# Protein content of small extracellular vesicles released by untreated mouse MIN6 beta cells (1 to 210 of 1054)

MIN6 is a mouse insulinoma cell line that secretes insulin and is widely used as a model of pancreatic beta cells. Small extracellular vesicles were pelleted from the medium of untreated MIN6 cultures and their proteins were identified by label-free mass spectrometry. Cells shed these vesicles to carry proteins and other cargo between cells, including between cells within pancreatic islets.

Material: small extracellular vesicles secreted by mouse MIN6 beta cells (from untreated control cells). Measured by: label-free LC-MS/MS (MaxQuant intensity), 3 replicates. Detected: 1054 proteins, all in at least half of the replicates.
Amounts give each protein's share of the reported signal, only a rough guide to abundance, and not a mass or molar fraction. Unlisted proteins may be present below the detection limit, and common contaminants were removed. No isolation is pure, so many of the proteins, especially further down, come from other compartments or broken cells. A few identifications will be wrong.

1. H4c1 | 6.8%, usual location: nucleus and chromosome
2. Hist1h2bp/H2bc3/H2bc7/… | 6%, usual location: nucleus and chromosome
3. Acly | 5.1%, usual location: cytoplasm and cytosol
4. H2ax | 4.5%, usual location: nucleus and chromosome
5. Ins2 | 4.1%, usual location: secreted
6. Cltc | 3.8%, usual location: cytoplasmic vesicle membrane and membrane
7. Gapdh | 3.6%, usual location: cytoplasm and cytosol
8. Actg1 | 3.3%, usual location: cytoplasm and cytoskeleton
9. Pcsk2 | 2.8%, usual location: cytoplasmic vesicle and secretory vesicle
10. Tubb4b | 1.6%, usual location: cytoplasm and cytoskeleton
11. Hmgb1 | 1.6%, usual location: nucleus and cytoplasm
12. Tuba4a | 1.5%, usual location: cytoplasm and cytoskeleton
13. Eef1a1 | 1.5%, usual location: cytoplasm and nucleus
14. H3c2 | 1.5%, usual location: nucleus and chromosome
15. H1-2 | 1.3%, usual location: nucleus and chromosome
16. H2ac12/H2aj/H2ac15/… | 1.3%, usual location: nucleus and chromosome
17. Hspa8 | 1.2%, usual location: cytoplasm and melanosome
18. Chgb | 1.2%, usual location: secreted
19. Pkm | 1.1%, usual location: cytoplasm and nucleus
20. Lgals3bp | 1%, usual location: secreted and extracellular space
21. Fasn | 1%, usual location: cytoplasm and melanosome
22. Hsp90ab1 | 1%, usual location: cytoplasm and melanosome
23. Ncl | 1%, usual location: nucleus and nucleolus
24. Eno1 | 0.89%, usual location: cytoplasm and cell membrane
25. Stam/Stam2 | 0.81%, usual location: cytoplasm and early endosome membrane
26. Ywhaz | 0.73%, usual location: cytoplasm and melanosome
27. Eef2 | 0.62%, usual location: cytoplasm and nucleus
28. Npm1 | 0.61%, usual location: nucleus and nucleolus
29. Tln1 | 0.58%, usual location: cell projection and ruffle membrane
30. Pgk1 | 0.54%, usual location: cytoplasm and cytosol
31. Anp32a | 0.51%, usual location: nucleus and cytoplasm
32. Cct2 | 0.49%, usual location: cytoplasm
33. Ppia | 0.48%, usual location: cytoplasm and secreted
34. Cct3 | 0.48%, usual location: cytoplasm
35. Tuba1b | 0.46%, usual location: cytoplasm and cytoskeleton
36. Naga | 0.46%, usual location: lysosome
37. Papss2 | 0.45%
38. Ahcy | 0.44%, usual location: cytoplasm and melanosome
39. Ran | 0.42%, usual location: nucleus and cytoplasm
40. Tcp1 | 0.41%, usual location: cytoplasm and cytosol
41. Mvp | 0.4%, usual location: cytoplasm and nucleus
42. Srsf1 | 0.4%, usual location: cytoplasm and nucleus
43. H1-5 | 0.37%, usual location: nucleus and chromosome
44. Rack1 | 0.35%, usual location: cell membrane and cytoplasm
45. Cct4 | 0.35%, usual location: cytoplasm and melanosome
46. H2az2/H2az1 | 0.35%, usual location: nucleus and chromosome
47. Pcsk1 | 0.33%, usual location: cytoplasmic vesicle and secretory vesicle
48. Cpe | 0.33%, usual location: cytoplasmic vesicle and secretory vesicle
49. Dpysl2 | 0.32%, usual location: cytoplasm and cytosol
50. Hmgb2 | 0.32%, usual location: nucleus and chromosome
51. Cct5 | 0.32%, usual location: cytoplasm and cytoskeleton
52. Cct6a | 0.32%, usual location: cytoplasm
53. Rpl5 | 0.32%, usual location: cytoplasm and nucleus
54. Cct8 | 0.32%, usual location: cytoplasm and cytoskeleton
55. Hsp90aa1 | 0.31%, usual location: nucleus and cytoplasm
56. Ins1 | 0.31%, usual location: secreted
57. Uba1 | 0.3%, usual location: cytoplasm and mitochondrion
58. Dync1h1 | 0.3%, usual location: cytoplasm and cytoskeleton
59. Ddx5 | 0.3%, usual location: nucleus and nucleolus
60. Rpsa | 0.29%, usual location: cell membrane and cytoplasm
61. Tpi1 | 0.28%, usual location: cytoplasm
62. Tubb5 | 0.28%, usual location: cytoplasm and cytoskeleton
63. Set | 0.27%, usual location: cytoplasm and cytosol
64. Ece1 | 0.25%, usual location: cell membrane
65. Cct7 | 0.24%, usual location: cytoplasm
66. St13 | 0.22%, usual location: cytoplasm
67. Arf1/Arf3 | 0.22%, usual location: Golgi and synapse
68. Actc1/Acta1 | 0.22%, usual location: cytoplasm and cytoskeleton
69. Chga | 0.21%, usual location: cytoplasmic vesicle and secretory vesicle
70. Anp32e | 0.2%, usual location: cytoplasm and nucleus
71. Macroh2a1 | 0.2%, usual location: nucleus and chromosome
72. H1-0 | 0.18%, usual location: nucleus and chromosome
73. Srsf3 | 0.18%, usual location: nucleus and cytoplasm
74. Tfrc | 0.18%, usual location: cell membrane and melanosome
75. Ero1b | 0.18%, usual location: endoplasmic reticulum
76. Dek | 0.18%, usual location: nucleus
77. Rps4x | 0.18%, usual location: cytoplasm and nucleus
78. Rangap1 | 0.17%, usual location: cytoplasm and nucleus
79. Rps13 | 0.17%, usual location: cytoplasm and nucleus
80. H2bu2/H2bc26 | 0.17%, usual location: nucleus and chromosome
81. H1-4 | 0.16%, usual location: nucleus and chromosome
82. Lrp1 | 0.16%, usual location: cell membrane and membrane
83. Mthfd1 | 0.16%, usual location: cytoplasm
84. Eif4a1 | 0.16%, usual location: cytoplasm and perinuclear region
85. Slc38a5 | 0.16%, usual location: cell membrane
86. Rps27a/Ubb/Ubc | 0.15%, usual location: cytoplasm and nucleus
87. Prps1 | 0.15%
88. H3c1 | 0.15%, usual location: nucleus and chromosome
89. Rps3a | 0.14%, usual location: cytoplasm and nucleus
90. Mcm7 | 0.14%, usual location: nucleus and chromosome
91. Igsf8 | 0.14%, usual location: cell membrane
92. Rap1b | 0.14%, usual location: cell membrane and cytoplasm
93. Cbx5 | 0.14%, usual location: nucleus and chromosome
94. Jakmip3 | 0.13%, seen in 2 of 3, usual location: Golgi
95. Atxn2 | 0.13%, seen in 2 of 3, usual location: cytoplasm
96. Anp32b | 0.13%, usual location: nucleus
97. Sdcbp | 0.13%, usual location: cell junction and focal adhesion
98. Mcm5 | 0.12%, usual location: nucleus and chromosome
99. Mdh1 | 0.12%, usual location: cytoplasm and cytosol
100. H3-3a/H3-5 | 0.12%, usual location: nucleus and chromosome
101. Pdcd6ip | 0.12%, usual location: cytoplasm and cytosol
102. Eef1g | 0.12%
103. Rps2 | 0.12%, usual location: cytoplasm and nucleus
104. Sars1 | 0.12%, usual location: cytoplasm and nucleus
105. Dlk1 | 0.12%, usual location: membrane and cytoplasm
106. Srsf7 | 0.12%, usual location: nucleus and cytoplasm
107. Atp1a1 | 0.12%, usual location: cell membrane and basolateral cell membrane
108. Eif3a | 0.12%, usual location: cytoplasm and cytoskeleton
109. Hnrnpa3 | 0.12%, usual location: nucleus
110. P10404 MLV-related proviral Env polyprotein | 0.11%, usual location: virion membrane and cell membrane
111. Wars1 | 0.11%, usual location: cytoplasm
112. Copa | 0.11%, usual location: cytoplasm and Golgi
113. Rps8 | 0.11%, usual location: cytoplasm and membrane
114. Gstp1/Gstp2 | 0.11%, usual location: cytoplasm and mitochondrion
115. Cap1 | 0.11%, usual location: cell membrane
116. Rplp0 | 0.11%, usual location: nucleus and cytoplasm
117. Srsf2 | 0.11%, usual location: nucleus and nucleoplasm
118. Atp6ap2 | 0.11%, usual location: endoplasmic reticulum and lysosome
119. Thbs4 | 0.11%, usual location: endoplasmic reticulum and sarcoplasmic reticulum
120. Hexa | 0.11%, usual location: lysosome
121. Cfl1 | 0.11%, usual location: nucleus and cytoplasm
122. Mcm3 | 0.11%, usual location: nucleus and chromosome
123. Top1 | 0.11%, usual location: nucleus and nucleolus
124. Mcm2 | 0.1%, usual location: nucleus and chromosome
125. Clta | 0.1%, usual location: cytoplasmic vesicle membrane and membrane
126. Rps3 | 0.099%, usual location: cytoplasm and nucleus
127. Srsf6 | 0.094%, usual location: nucleus
128. Btbd17 | 0.094%, usual location: secreted
129. Eif3d | 0.094%, usual location: cytoplasm
130. Rps25 | 0.091%, usual location: cytoplasm
131. Pgam1 | 0.09%
132. Ass1 | 0.09%, usual location: cytoplasm and cytosol
133. Ptprn | 0.09%, usual location: membrane and cytoplasmic vesicle
134. Tubb3 | 0.089%, usual location: cytoplasm and cytoskeleton
135. Rps19 | 0.089%, usual location: cytoplasm and nucleus
136. Ppp1cb | 0.089%, usual location: cytoplasm and nucleus
137. Rtcb | 0.088%, usual location: nucleus and cytoplasm
138. Rgn | 0.088%, usual location: cytoplasm
139. Rps7 | 0.088%, usual location: cytoplasm and cytoskeleton
140. Vars1 | 0.087%
141. Rps18 | 0.085%, usual location: cytoplasm
142. Fen1 | 0.085%, usual location: nucleus and nucleolus
143. Hspa1a/Hspa1b | 0.085%, usual location: cytoplasm and nucleus
144. Hint1 | 0.084%, usual location: cytoplasm and nucleus
145. Pfkl | 0.083%, usual location: cytoplasm
146. Tagln2 | 0.083%
147. H2ac20/Hist2h2aa1 | 0.082%, usual location: nucleus and chromosome
148. Prpf3 | 0.081%, seen in 2 of 3, usual location: nucleus
149. Flna | 0.08%, usual location: cytoplasm and cell cortex
150. Gnptg | 0.079%, usual location: secreted and Golgi
151. Actr1a | 0.079%, usual location: cytoplasm and cytoskeleton
152. Nrdc | 0.078%, usual location: mitochondrion and cell projection
153. Ldha | 0.077%, usual location: cytoplasm
154. Aldoa | 0.077%, usual location: cytoplasm and myofibril
155. Ldhb | 0.076%, usual location: cytoplasm and mitochondrion
156. Psmd2 | 0.076%
157. Wdr1 | 0.076%, usual location: cytoplasm and cytoskeleton
158. Ptges3 | 0.075%, usual location: cytoplasm
159. Scg2 | 0.075%, usual location: secreted
160. Col6a1 | 0.073%, usual location: secreted and extracellular space
161. H1-1 | 0.072%, seen in 2 of 3, usual location: nucleus and chromosome
162. Rpl6 | 0.072%, usual location: cytoplasm and cytosol
163. Ppp2r1a | 0.071%, usual location: cytoplasm and nucleus
164. Hnrnpl | 0.07%, usual location: nucleus and nucleoplasm
165. Mcm4 | 0.07%, usual location: nucleus and chromosome
166. Fermt3 | 0.069%, usual location: cell projection and podosome
167. Rpl27 | 0.069%, usual location: cytoplasm and cytosol
168. Rac1/Rac3 | 0.067%, usual location: cell membrane and melanosome
169. Eif3l | 0.067%, usual location: cytoplasm
170. Rpl12 | 0.067%, usual location: cytoplasm
171. Tpp2 | 0.067%, usual location: cytoplasm and nucleus
172. Cdc42 | 0.066%, usual location: cell membrane and midbody
173. Fn1 | 0.066%, usual location: secreted and extracellular space
174. Gaa | 0.066%, usual location: lysosome
175. Gdi2 | 0.065%, usual location: cytoplasm and membrane
176. Tra2b | 0.063%, usual location: nucleus
177. Sf3b1 | 0.062%, usual location: nucleus
178. Banf1 | 0.062%, usual location: nucleus and chromosome
179. Npy | 0.062%, usual location: secreted and cytoplasmic vesicle
180. Pgm1 | 0.061%, usual location: cytoplasm
181. Hspa13 | 0.061%, usual location: microsome and endoplasmic reticulum
182. Gnb2 | 0.061%, usual location: cytoplasm and perinuclear region
183. Rps15a | 0.061%, usual location: cytoplasm and nucleus
184. Snd1 | 0.06%, usual location: cytoplasm and nucleus
185. Rps5 | 0.06%, usual location: cytoplasm and nucleus
186. Rab1a | 0.06%, usual location: Golgi and endoplasmic reticulum
187. Hyou1 | 0.06%, usual location: endoplasmic reticulum
188. Hnrnpu | 0.059%, usual location: nucleus and chromosome
189. Eif3f | 0.057%, usual location: cytoplasm
190. F10 | 0.057%, usual location: secreted
191. Snrnp70 | 0.057%, usual location: nucleus and nucleoplasm
192. Rhoa/Rhoc | 0.056%, usual location: cell membrane and cytoplasm
193. Hsp90b1 | 0.056%, usual location: endoplasmic reticulum and sarcoplasmic reticulum lumen
194. Pcna | 0.056%, usual location: nucleus
195. Dhx9 | 0.055%, usual location: nucleus and nucleoplasm
196. Rpl19 | 0.054%, usual location: cytoplasm
197. Eif3c | 0.054%, usual location: cytoplasm
198. Rps9 | 0.054%, usual location: cytoplasm and nucleus
199. Pabpc1 | 0.053%, usual location: cytoplasm and stress granule
200. Rps16 | 0.053%, usual location: cytoplasm and nucleus
201. Pygl | 0.053%, usual location: cytoplasm and cytosol
202. Fmod | 0.052%, usual location: secreted and extracellular space
203. Tg | 0.052%, usual location: secreted
204. Rps11 | 0.052%, usual location: cytoplasm and nucleus
205. Rps15 | 0.052%, usual location: cytoplasm
206. Eprs1 | 0.052%, usual location: cytoplasm and cytosol
207. Akr1c13 | 0.052%
208. Ppp2ca | 0.052%, usual location: cytoplasm and nucleus
209. Syt13 | 0.052%, usual location: cytoplasmic vesicle membrane
210. Ssb | 0.051%, usual location: nucleus

Histones, insulin-2 and the prohormone convertase Pcsk2 rank near the top, next to clathrin heavy chain and glycolytic enzymes. Other secretory-granule proteins such as secretogranin-1, Pcsk1 and carboxypeptidase E are also well represented, so the preparation carries cargo typical of a beta cell. Vesicle pellets collected by centrifugation often include co-sedimenting nuclear and cytosolic material, and the histones may partly reflect that.